STXBP2 Syntaxin-binding protein 2 in Canis lupus

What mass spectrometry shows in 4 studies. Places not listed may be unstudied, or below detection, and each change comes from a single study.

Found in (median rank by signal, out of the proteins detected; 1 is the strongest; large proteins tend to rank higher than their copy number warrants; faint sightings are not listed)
mammary tumor  #1300 of 2000 (1 study)
endothelial colony-forming cells  #4000 of 7200 (1 study)

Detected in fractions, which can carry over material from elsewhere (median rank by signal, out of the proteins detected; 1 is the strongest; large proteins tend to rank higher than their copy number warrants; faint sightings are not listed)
dog uterine stromal cells, extracellular vesicles  #560 of 2200 (1 study)

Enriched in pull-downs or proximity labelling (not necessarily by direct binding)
anti-GFP pull-downs from MDCK-C7 cells expressing tagged human claudins or GFP | claudin 14 pull-down vs GFP alone | 2.4x (n=4)
anti-GFP pull-downs from MDCK-C7 cells expressing tagged human claudins or GFP | claudin 15 pull-down vs GFP alone | 4.4x (n=4)
anti-GFP pull-downs from MDCK-C7 cells expressing tagged human claudins or GFP | claudin 18.1 pull-down vs GFP alone | 2.2x (n=4)
anti-GFP pull-downs from MDCK-C7 cells expressing tagged human claudins or GFP | claudin 18.2 pull-down vs GFP alone | 2.7x (n=4)
anti-GFP pull-downs from MDCK-C7 cells expressing tagged human claudins or GFP | claudin 9 pull-down vs GFP alone | 3x (n=4)